PIG-O, GPI ethanolamine phosphate transferase 3 in Drosophila melanogaster [A1ZB84]

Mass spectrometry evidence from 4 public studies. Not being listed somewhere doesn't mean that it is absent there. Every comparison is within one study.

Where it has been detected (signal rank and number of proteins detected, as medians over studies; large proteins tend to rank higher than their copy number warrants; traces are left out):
- S2R+ cells  no. 2600 of 4200 (1 study)
- head  no. 3100 of 5500 (2 studies, 2000 to 4200)

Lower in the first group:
- P. entomophila infection (16 h) vs uninfected [dissected guts of adult female Drosophila melanogaster]: 1.7-fold (n=5)
- Fl(2)d knockdown vs lacZ control knockdown [Drosophila S2R+ cells]: 1.6-fold (n=4)